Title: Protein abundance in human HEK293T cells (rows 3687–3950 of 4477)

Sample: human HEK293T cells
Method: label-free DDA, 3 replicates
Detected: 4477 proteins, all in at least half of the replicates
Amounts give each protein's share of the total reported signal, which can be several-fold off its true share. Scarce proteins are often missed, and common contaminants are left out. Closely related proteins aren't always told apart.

SMARCC2, SWI/SNF complex subunit SMARCC2 [Q8TAQ2]: 6 ppm
POLR3E, DNA-directed RNA polymerase III subunit RPC5 [Q9NVU0]: 6 ppm
FTL, Ferritin light chain [P02792]: 6 ppm
AIRIM, AFG2-interacting ribosome maturation factor [Q9NX04]: 6 ppm
EMC9, ER membrane protein complex subunit 9 [Q9Y3B6]: 6 ppm
ARAP1, Arf-GAP with Rho-GAP domain, ANK repeat and PH domain-containing protein 1 [Q96P48]: 5.9 ppm
KGD4, Alpha-ketoglutarate dehydrogenase component 4 [P82909]: 5.9 ppm
KIF20A, Kinesin-like protein KIF20A [O95235]: 5.9 ppm
INTS10, Integrator complex subunit 10 [Q9NVR2]: 5.9 ppm
BRAP, BRCA1-associated protein [Q7Z569]: 5.9 ppm
HUS1, Checkpoint protein HUS1 [O60921]: 5.9 ppm
FBXO22, F-box only protein 22 [Q8NEZ5]: 5.9 ppm
FAM133A, Protein FAM133A [Q8N9E0]: 5.9 ppm
SLC25A26, Mitochondrial S-adenosylmethionine carrier protein [Q70HW3]: 5.9 ppm
CLK2, Dual specificity protein kinase CLK2 [P49760]: 5.9 ppm
TLE4, Transducin-like enhancer protein 4 [Q04727]: 5.9 ppm
SYVN1, E3 ubiquitin-protein ligase synoviolin [Q86TM6]: 5.8 ppm
CKS1B, Cyclin-dependent kinases regulatory subunit 1 [P61024]: 5.8 ppm
THAP12, 52 kDa repressor of the inhibitor of the protein kinase [O43422]: 5.8 ppm
CCDC28A, Coiled-coil domain-containing protein 28A [Q8IWP9]: 5.8 ppm
RBM42, RNA-binding protein 42 [Q9BTD8]: 5.8 ppm
REEP3, Receptor expression-enhancing protein 3 [Q6NUK4]: 5.8 ppm
GNAI1, Guanine nucleotide-binding protein G(i) subunit alpha-1 [P63096]: 5.8 ppm
GTSE1, G2 and S phase-expressed protein 1 [Q9NYZ3]: 5.8 ppm
ASDURF, ASNSD1 upstream open reading frame protein [L0R819]: 5.8 ppm
TMT1A, Thiol S-methyltransferase TMT1A [Q9H8H3]: 5.8 ppm
HSPA2, Heat shock-related 70 kDa protein 2 [P54652]: 5.7 ppm
EEF1AKMT1, EEF1A lysine methyltransferase 1 [Q8WVE0]: 5.7 ppm
AMFR, E3 ubiquitin-protein ligase AMFR [Q9UKV5]: 5.7 ppm
KIF1C, Kinesin-like protein KIF1C [O43896]: 5.7 ppm
SHC1, SHC-transforming protein 1 [P29353]: 5.7 ppm
TRIM11, E3 ubiquitin-protein ligase TRIM11 [Q96F44]: 5.7 ppm
ZNHIT2, Zinc finger HIT domain-containing protein 2 [Q9UHR6]: 5.7 ppm
DNTTIP1, Deoxynucleotidyltransferase terminal-interacting protein 1 [Q9H147]: 5.7 ppm
GXYLT1, Glucoside xylosyltransferase 1 [Q4G148]: 5.7 ppm
BUB1, Mitotic checkpoint serine/threonine-protein kinase BUB1 [O43683]: 5.7 ppm
TTC27, Tetratricopeptide repeat protein 27 [Q6P3X3]: 5.7 ppm
ISCA2, Iron-sulfur cluster assembly 2 homolog, mitochondrial [Q86U28]: 5.6 ppm
TBC1D24, TBC1 domain family member 24 [Q9ULP9]: 5.6 ppm
CBR4, 3-oxoacyl-[acyl-carrier-protein] reductase [Q8N4T8]: 5.6 ppm
PLOD2, Procollagen-lysine,2-oxoglutarate 5-dioxygenase 2 [O00469]: 5.6 ppm
COX7A2L, Cytochrome c oxidase subunit 7A2-like, mitochondrial [O14548]: 5.6 ppm
FKBP14, Peptidyl-prolyl cis-trans isomerase FKBP14 [Q9NWM8]: 5.6 ppm
GLE1, mRNA export factor GLE1 [Q53GS7]: 5.6 ppm
PCTP, Phosphatidylcholine transfer protein [Q9UKL6]: 5.5 ppm
HIP1, Huntingtin-interacting protein 1 [O00291]: 5.5 ppm
WDR74, WD repeat-containing protein 74 [Q6RFH5]: 5.5 ppm
IP6K1, Inositol hexakisphosphate kinase 1 [Q92551]: 5.5 ppm
GFM2, Ribosome-releasing factor 2, mitochondrial [Q969S9]: 5.5 ppm
RAB33B, Ras-related protein Rab-33B [Q9H082]: 5.5 ppm
XPC, DNA repair protein complementing XP-C cells [Q01831]: 5.5 ppm
SAP30BP, SAP30-binding protein [Q9UHR5]: 5.5 ppm
AFG2B, ATPase family gene 2 protein homolog B [Q9BVQ7]: 5.5 ppm
LIPT2, Octanoyl-[acyl-carrier-protein]:protein N-octanoyltransferase LIPT2, mitochondrial [A6NK58]: 5.5 ppm
PATL1, Protein PAT1 homolog 1 [Q86TB9]: 5.5 ppm
NHEJ1, Non-homologous end-joining factor 1 [Q9H9Q4]: 5.5 ppm
VRK3, Serine/threonine-protein kinase VRK3 [Q8IV63]: 5.4 ppm
SMG5, Nonsense-mediated mRNA decay factor SMG5 [Q9UPR3]: 5.4 ppm
CROCC, Rootletin [Q5TZA2]: 5.4 ppm
PRCC, Proline-rich protein PRCC [Q92733]: 5.4 ppm
SLC35F2, Solute carrier family 35 member F2 [Q8IXU6]: 5.4 ppm
PAPOLG, Poly(A) polymerase gamma [Q9BWT3]: 5.4 ppm
HACD2, Very-long-chain (3R)-3-hydroxyacyl-CoA dehydratase 2 [Q6Y1H2]: 5.4 ppm
AGO1, Protein argonaute-1 [Q9UL18]: 5.4 ppm
HEATR5B, HEAT repeat-containing protein 5B [Q9P2D3]: 5.4 ppm
LGALS1, Galectin-1 [P09382]: 5.4 ppm
GK, Glycerol kinase [P32189]: 5.4 ppm
RAB23, Ras-related protein Rab-23 [Q9ULC3]: 5.4 ppm
ATP13A1, Endoplasmic reticulum transmembrane helix translocase [Q9HD20]: 5.4 ppm
ARHGAP35, Rho GTPase-activating protein 35 [Q9NRY4]: 5.4 ppm
SIX1, Homeobox protein SIX1 [Q15475]: 5.4 ppm
KLF16, Krueppel-like factor 16 [Q9BXK1]: 5.3 ppm
CARS2, Probable cysteine--tRNA ligase, mitochondrial [Q9HA77]: 5.3 ppm
SLC35F6, Solute carrier family 35 member F6 [Q8N357]: 5.3 ppm
RAB28, Ras-related protein Rab-28 [P51157]: 5.3 ppm
UNC119, Protein unc-119 homolog A [Q13432]: 5.3 ppm
RBM33, RNA-binding protein 33 [Q96EV2]: 5.3 ppm
MIS12, Protein MIS12 homolog [Q9H081]: 5.3 ppm
NEPRO, Nucleolus and neural progenitor protein [Q6NW34]: 5.3 ppm
RPF1, Ribosome production factor 1 [Q9H9Y2]: 5.3 ppm
MED24, Mediator of RNA polymerase II transcription subunit 24 [O75448]: 5.3 ppm
AFG2A, ATPase family gene 2 protein homolog A [Q8NB90]: 5.3 ppm
NUDT3, Diphosphoinositol polyphosphate phosphohydrolase 1 [O95989]: 5.3 ppm
GPATCH8, G patch domain-containing protein 8 [Q9UKJ3]: 5.3 ppm
CIAO2A, Cytosolic iron-sulfur assembly component 2A [Q9H5X1]: 5.3 ppm
VPS16, Vacuolar protein sorting-associated protein 16 homolog [Q9H269]: 5.3 ppm
NAA35, N-alpha-acetyltransferase 35, NatC auxiliary subunit [Q5VZE5]: 5.3 ppm
VAC14, Protein VAC14 homolog [Q08AM6]: 5.3 ppm
PGGT1B, Geranylgeranyl transferase type-1 subunit beta [P53609]: 5.3 ppm
YPEL5, Protein yippee-like 5 [P62699]: 5.3 ppm
SLC2A1, Solute carrier family 2, facilitated glucose transporter member 1 [P11166]: 5.3 ppm
UCKL1, Uridine-cytidine kinase-like 1 [Q9NWZ5]: 5.3 ppm
RBBP9, Serine hydrolase RBBP9 [O75884]: 5.2 ppm
PIP5K1A, Phosphatidylinositol 4-phosphate 5-kinase type-1 alpha [Q99755]: 5.2 ppm
VPS18, Vacuolar protein sorting-associated protein 18 homolog [Q9P253]: 5.2 ppm
UTP20, Small subunit processome component 20 homolog [O75691]: 5.2 ppm
LETMD1, LETM1 domain-containing protein 1 [Q6P1Q0]: 5.2 ppm
TDP2, Tyrosyl-DNA phosphodiesterase 2 [O95551]: 5.2 ppm
TIMP1, Metalloproteinase inhibitor 1 [P01033]: 5.2 ppm
TIMM8A, Mitochondrial import inner membrane translocase subunit Tim8 A [O60220]: 5.1 ppm
LRRC20, Leucine-rich repeat-containing protein 20 [Q8TCA0]: 5.1 ppm
PLA2G4A, Cytosolic phospholipase A2 [P47712]: 5.1 ppm
NSMCE4A, Non-structural maintenance of chromosomes element 4 homolog A [Q9NXX6]: 5.1 ppm
MZT2B, Mitotic-spindle organizing protein 2B [Q6NZ67]: 5.1 ppm
KLC4, Kinesin light chain 4 [Q9NSK0]: 5.1 ppm
ZCCHC3, Zinc finger CCHC domain-containing protein 3 [Q9NUD5]: 5.1 ppm
IFT56, Intraflagellar transport protein 56 [A0AVF1]: 5.1 ppm
L1RE1, LINE-1 retrotransposable element ORF1 protein [Q9UN81]: 5.1 ppm
EIF4G3, Eukaryotic translation initiation factor 4 gamma 3 [O43432]: 5.1 ppm
DCK, Deoxycytidine kinase [P27707]: 5.1 ppm
PLGRKT, Plasminogen receptor (KT) [Q9HBL7]: 5.1 ppm
CLYBL, Citramalyl-CoA lyase, mitochondrial [Q8N0X4]: 5.1 ppm
ANKRD54, Ankyrin repeat domain-containing protein 54 [Q6NXT1]: 5.1 ppm
SYF2, Pre-mRNA-splicing factor SYF2 [O95926]: 5.1 ppm
VMA22, Vacuolar ATPase assembly protein VMA22 [Q96NT0]: 5.1 ppm
CAMK1, Calcium/calmodulin-dependent protein kinase type 1 [Q14012]: 5 ppm
COG2, Conserved oligomeric Golgi complex subunit 2 [Q14746]: 5 ppm
RTN4IP1, NAD(P)H oxidoreductase RTN4IP1, mitochondrial [Q8WWV3]: 5 ppm
DCTN6, Dynactin subunit 6 [O00399]: 5 ppm
MVK, Mevalonate kinase [Q03426]: 5 ppm
TRMT11, tRNA (guanine(10)-N(2))-methyltransferase TRMT11 [Q7Z4G4]: 5 ppm
PPP4R1, Serine/threonine-protein phosphatase 4 regulatory subunit 1 [Q8TF05]: 5 ppm
KDSR, 3-ketodihydrosphingosine reductase [Q06136]: 5 ppm, seen in 2 of 3
NAA30, N-alpha-acetyltransferase 30 [Q147X3]: 5 ppm
ELP3, Elongator complex protein 3 [Q9H9T3]: 5 ppm
TRMT13, tRNA:m(4)X modification enzyme TRM13 homolog [Q9NUP7]: 5 ppm
APTX, Aprataxin [Q7Z2E3]: 5 ppm
ZFP36L2, mRNA decay activator protein ZFP36L2 [P47974]: 5 ppm
AKTIP, AKT-interacting protein [Q9H8T0]: 5 ppm
UBE2J2, Ubiquitin-conjugating enzyme E2 J2 [Q8N2K1]: 4.9 ppm
ABHD17B, Alpha/beta hydrolase domain-containing protein 17B [Q5VST6]: 4.9 ppm
MRPL51, Large ribosomal subunit protein mL51 [Q4U2R6]: 4.9 ppm
TMEM106B, Transmembrane protein 106B [Q9NUM4]: 4.9 ppm
LIMD1, LIM domain-containing protein 1 [Q9UGP4]: 4.9 ppm
CHDH, Choline dehydrogenase, mitochondrial [Q8NE62]: 4.9 ppm
DECR2, Peroxisomal 2,4-dienoyl-CoA reductase [(3E)-enoyl-CoA-producing] [Q9NUI1]: 4.9 ppm
MT-ND4, NADH-ubiquinone oxidoreductase chain 4 [P03905]: 4.9 ppm
UBE2E1, Ubiquitin-conjugating enzyme E2 E1 [P51965]: 4.9 ppm
QPCTL, Glutaminyl-peptide cyclotransferase-like protein [Q9NXS2]: 4.9 ppm
ZNF22, Zinc finger protein 22 [P17026]: 4.9 ppm
CTNNAL1, Alpha-catulin [Q9UBT7]: 4.9 ppm
CENPK, Centromere protein K [Q9BS16]: 4.9 ppm
GGA2, ADP-ribosylation factor-binding protein GGA2 [Q9UJY4]: 4.9 ppm
SH3PXD2B, SH3 and PX domain-containing protein 2B [A1X283]: 4.9 ppm
ZFAND1, AN1-type zinc finger protein 1 [Q8TCF1]: 4.9 ppm
TATDN3, Deoxyribonuclease TATDN3 [Q17R31]: 4.9 ppm
S100A10, Protein S100-A10 [P60903]: 4.8 ppm
CCNC, Cyclin-C [P24863]: 4.8 ppm
RRN3, RNA polymerase I-specific transcription initiation factor RRN3 [Q9NYV6]: 4.8 ppm
EDRF1, Erythroid differentiation-related factor 1 [Q3B7T1]: 4.8 ppm
TPRG1L, Tumor protein p63-regulated gene 1-like protein [Q5T0D9]: 4.8 ppm
BLM, RecQ-like DNA helicase BLM [P54132]: 4.8 ppm
TRIP4, Activating signal cointegrator 1 [Q15650]: 4.8 ppm
ALCAM, CD166 antigen [Q13740]: 4.8 ppm
SMG1, Serine/threonine-protein kinase SMG1 [Q96Q15]: 4.8 ppm
SEL1L, Protein sel-1 homolog 1 [Q9UBV2]: 4.8 ppm
ABL2, Tyrosine-protein kinase ABL2 [P42684]: 4.7 ppm
ARG2, Arginase-2, mitochondrial [P78540]: 4.7 ppm
TLCD3A, TLC domain-containing protein 3A [Q8TBR7]: 4.7 ppm
NANP, N-acylneuraminate-9-phosphatase [Q8TBE9]: 4.7 ppm
DNAJB4, DnaJ homolog subfamily B member 4 [Q9UDY4]: 4.7 ppm
GPRIN1, G protein-regulated inducer of neurite outgrowth 1 [Q7Z2K8]: 4.7 ppm
PIK3C2A, Phosphatidylinositol 4-phosphate 3-kinase C2 domain-containing subunit alpha [O00443]: 4.7 ppm
CAST, Calpastatin [P20810]: 4.7 ppm
RNF7, RING-box protein 2 [Q9UBF6]: 4.7 ppm
RAB32, Ras-related protein Rab-32 [Q13637]: 4.7 ppm
PEX7, Peroxisomal targeting signal 2 receptor [O00628]: 4.7 ppm
WASHC3, WASH complex subunit 3 [Q9Y3C0]: 4.7 ppm
VHL, von Hippel-Lindau disease tumor suppressor [P40337]: 4.7 ppm
FARP1, FERM, ARHGEF and pleckstrin domain-containing protein 1 [Q9Y4F1]: 4.7 ppm
KCTD1, BTB/POZ domain-containing protein KCTD1 [Q719H9]: 4.6 ppm
FASTKD3, FAST kinase domain-containing protein 3, mitochondrial [Q14CZ7]: 4.6 ppm
SIKE1, Suppressor of IKBKE 1 [Q9BRV8]: 4.6 ppm
FITM2, Acyl-coenzyme A diphosphatase FITM2 [Q8N6M3]: 4.6 ppm
DAG1, Dystroglycan 1 [Q14118]: 4.6 ppm
TIMM9, Mitochondrial import inner membrane translocase subunit Tim9 [Q9Y5J7]: 4.6 ppm
NDE1, Nuclear distribution protein nudE homolog 1 [Q9NXR1]: 4.6 ppm
GALNT7, N-acetylgalactosaminyltransferase 7 [Q86SF2]: 4.6 ppm
WDFY1, WD repeat and FYVE domain-containing protein 1 [Q8IWB7]: 4.6 ppm
ING4, Inhibitor of growth protein 4 [Q9UNL4]: 4.6 ppm
DTWD2, tRNA-uridine aminocarboxypropyltransferase 2 [Q8NBA8]: 4.6 ppm
HMG20A, High mobility group protein 20A [Q9NP66]: 4.6 ppm
ACTR6, Actin-related protein 6 [Q9GZN1]: 4.6 ppm
C2orf76, UPF0538 protein C2orf76 [Q3KRA6]: 4.6 ppm
SEPTIN10, Septin-10 [Q9P0V9]: 4.6 ppm
TSEN15, tRNA-splicing endonuclease subunit Sen15 [Q8WW01]: 4.6 ppm
RNF113A, E3 ubiquitin-protein ligase RNF113A [O15541]: 4.5 ppm
TRIP6, Thyroid receptor-interacting protein 6 [Q15654]: 4.5 ppm
NCKIPSD, NCK-interacting protein with SH3 domain [Q9NZQ3]: 4.5 ppm
XPO4, Exportin-4 [Q9C0E2]: 4.5 ppm
PSTPIP2, Proline-serine-threonine phosphatase-interacting protein 2 [Q9H939]: 4.5 ppm
CPTP, Ceramide-1-phosphate transfer protein [Q5TA50]: 4.5 ppm
RABGAP1, Rab GTPase-activating protein 1 [Q9Y3P9]: 4.5 ppm
STXBP1, Syntaxin-binding protein 1 [P61764]: 4.5 ppm
KIF20B, Kinesin-like protein KIF20B [Q96Q89]: 4.5 ppm
ERCC4, DNA repair endonuclease XPF [Q92889]: 4.5 ppm
ITM2B, Integral membrane protein 2B [Q9Y287]: 4.5 ppm
ASPH, Aspartyl/asparaginyl beta-hydroxylase [Q12797]: 4.5 ppm
TEX30, Testis-expressed protein 30 [Q5JUR7]: 4.5 ppm
FIGNL1, Fidgetin-like protein 1 [Q6PIW4]: 4.5 ppm
HGFAC, Hepatocyte growth factor activator serine protease [Q04756]: 4.5 ppm
PTGFRN, Prostaglandin F2 receptor negative regulator [Q9P2B2]: 4.5 ppm
HOXD13, Homeobox protein Hox-D13 [P35453]: 4.5 ppm
SKA2, Spindle and kinetochore-associated protein 2 [Q8WVK7]: 4.5 ppm
ASS1, Argininosuccinate synthase [P00966]: 4.5 ppm
HERC5, E3 ISG15--protein ligase HERC5 [Q9UII4]: 4.5 ppm
RNGTT, mRNA-capping enzyme [O60942]: 4.5 ppm
GDAP1, Ganglioside-induced differentiation-associated protein 1 [Q8TB36]: 4.5 ppm
MALSU1, Mitochondrial assembly of ribosomal large subunit protein 1 [Q96EH3]: 4.4 ppm
RAD54L2, Helicase ARIP4 [Q9Y4B4]: 4.4 ppm
TADA3, Transcriptional adapter 3 [O75528]: 4.4 ppm
NUS1, Dehydrodolichyl diphosphate synthase complex subunit NUS1 [Q96E22]: 4.4 ppm
VWA8, von Willebrand factor A domain-containing protein 8 [A3KMH1]: 4.4 ppm
IKBKG, NF-kappa-B essential modulator [Q9Y6K9]: 4.4 ppm
EXTL2, Exostosin-like 2 [Q9UBQ6]: 4.4 ppm
CHMP2A, Charged multivesicular body protein 2a [O43633]: 4.4 ppm
SLC7A6, Y+L amino acid transporter 2 [Q92536]: 4.4 ppm
FAM89A, Protein FAM89A [Q96GI7]: 4.4 ppm
ERCC1, DNA excision repair protein ERCC-1 [P07992]: 4.4 ppm
LPGAT1, Acyl-CoA:lysophosphatidylglycerol acyltransferase 1 [Q92604]: 4.4 ppm
OBSL1, Obscurin-like protein 1 [O75147]: 4.4 ppm
MDC1, Mediator of DNA damage checkpoint protein 1 [Q14676]: 4.4 ppm
TMED3, Transmembrane emp24 domain-containing protein 3 [Q9Y3Q3]: 4.4 ppm
ARV1, Protein ARV1 [Q9H2C2]: 4.4 ppm
ROCK2, Rho-associated protein kinase 2 [O75116]: 4.4 ppm
TMX4, Thioredoxin-related transmembrane protein 4 [Q9H1E5]: 4.3 ppm
FPGT, Fucose-1-phosphate guanylyltransferase [O14772]: 4.3 ppm
LGALS3, Galectin-3 [P17931]: 4.3 ppm
ANKRD52, Serine/threonine-protein phosphatase 6 regulatory ankyrin repeat subunit C [Q8NB46]: 4.3 ppm
PDPR, Pyruvate dehydrogenase phosphatase regulatory subunit, mitochondrial [Q8NCN5]: 4.3 ppm
UBR5, E3 ubiquitin-protein ligase UBR5 [O95071]: 4.3 ppm
LRSAM1, E3 ubiquitin-protein ligase LRSAM1 [Q6UWE0]: 4.3 ppm
ENDOG, Endonuclease G, mitochondrial [Q14249]: 4.3 ppm
GPN3, GPN-loop GTPase 3 [Q9UHW5]: 4.3 ppm
KIAA1143, Uncharacterized protein KIAA1143 [Q96AT1]: 4.3 ppm
AIF1L, Allograft inflammatory factor 1-like [Q9BQI0]: 4.3 ppm
LEMD2, LEM domain-containing protein 2 [Q8NC56]: 4.3 ppm
KIF15, Kinesin-like protein KIF15 [Q9NS87]: 4.3 ppm
SEC16A, Protein transport protein Sec16A [O15027]: 4.3 ppm
LSR, Lipolysis-stimulated lipoprotein receptor [Q86X29]: 4.3 ppm
VPS35L, VPS35 endosomal protein-sorting factor-like [Q7Z3J2]: 4.3 ppm
SRSF12, Serine/arginine-rich splicing factor 12 [Q8WXF0]: 4.2 ppm
KCTD10, BTB/POZ domain-containing adapter for CUL3-mediated RhoA degradation protein 3 [Q9H3F6]: 4.2 ppm
PURB, Transcriptional regulator protein Pur-beta [Q96QR8]: 4.2 ppm
MCL1, Induced myeloid leukemia cell differentiation protein Mcl-1 [Q07820]: 4.2 ppm
C12orf57, Protein C10 [Q99622]: 4.2 ppm
RPUSD4, Pseudouridylate synthase RPUSD4, mitochondrial [Q96CM3]: 4.2 ppm
PDCL, Phosducin-like protein [Q13371]: 4.2 ppm
COX14, Cytochrome c oxidase assembly protein COX14 [Q96I36]: 4.2 ppm
COX11, Cytochrome c oxidase assembly protein COX11, mitochondrial [Q9Y6N1]: 4.2 ppm
STRIP1, Striatin-interacting protein 1 [Q5VSL9]: 4.2 ppm
RSL24D1, Probable ribosome biogenesis protein RLP24 [Q9UHA3]: 4.2 ppm
NAA16, N-alpha-acetyltransferase 16, NatA auxiliary subunit [Q6N069]: 4.2 ppm
KIN, DNA/RNA-binding protein KIN17 [O60870]: 4.2 ppm
CDKN2AIPNL, CDKN2AIP N-terminal-like protein [Q96HQ2]: 4.2 ppm
VPS50, Syndetin [Q96JG6]: 4.2 ppm
TCP11L1, T-complex protein 11-like protein 1 [Q9NUJ3]: 4.2 ppm
COG8, Conserved oligomeric Golgi complex subunit 8 [Q96MW5]: 4.2 ppm
SLC35E1, Solute carrier family 35 member E1 [Q96K37]: 4.1 ppm
MSRA, Mitochondrial peptide methionine sulfoxide reductase [Q9UJ68]: 4.1 ppm
POLR1D, DNA-directed RNA polymerases I and III subunit RPAC2 [P0DPB6]: 4.1 ppm
MTMR3, Phosphatidylinositol-3,5-bisphosphate 3-phosphatase MTMR3 [Q13615]: 4.1 ppm
FAM98C, Protein FAM98C [Q17RN3]: 4.1 ppm
RHBDD2, Rhomboid domain-containing protein 2 [Q6NTF9]: 4.1 ppm